**Caenorhabditis elegans CELE_M01G12.9, Decapping nuclease**

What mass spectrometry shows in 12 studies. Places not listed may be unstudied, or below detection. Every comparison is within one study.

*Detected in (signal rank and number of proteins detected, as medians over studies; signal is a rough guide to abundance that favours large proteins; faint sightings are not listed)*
whole animal: #2000 of 5200 (2 studies, 1100 to 2800)
whole organism: #2200 of 4100 (2 studies, 1900 to 2600)
whole body: #2700 of 4900 (2 studies, 2000 to 3500)

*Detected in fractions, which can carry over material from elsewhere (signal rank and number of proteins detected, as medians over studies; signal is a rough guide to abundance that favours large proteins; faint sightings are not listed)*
whole-animal lysate, insoluble fraction: #790 of 2700 (1 study)

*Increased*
single whole aged Caenorhabditis elegans worms | mobility class C vs mobility class A | 1.8x (n=10)
single whole aged Caenorhabditis elegans worms | mobility class C vs mobility class B | 1.9x (n=10)
whole L1 larvae of Caenorhabditis elegans (wild type N2) | UV-B (60 mJ/cm2, 6 h) vs mock treatment | 2.6x (n=5)
whole L1 larvae of Caenorhabditis elegans lin-52(n771) mutants | UV-B (60 mJ/cm2, 6 h) vs mock treatment | 3x (n=5)
insoluble protein aggregates from Caenorhabditis elegans | day 6 vs day 0, wild type | 4.7x (n=3)
whole adult C. elegans worms | day 5 vs day 1 of adulthood, wild type | 1.6x (n=4)
whole adult C. elegans worms | day 15 vs day 1 of adulthood, wild type | 2.2x (n=4)
whole adult Caenorhabditis elegans worms fed E. coli HT115 | tif-1A RNAi vs control RNAi at adult day 12 | 6.7x (n=5)
1-day-old adult Caenorhabditis elegans sek-1 mutant worms | cisplatin (300 ug/ml, 6 h) vs untreated, in sek-1 mutants | 1.4x (n=4)

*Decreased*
insoluble fraction of lysate from non-synchronized hsp-17 deletion Caenorhabditis elegans heated at 37 °C | added Sip1 vs no added chaperone | 1.6x (n=4)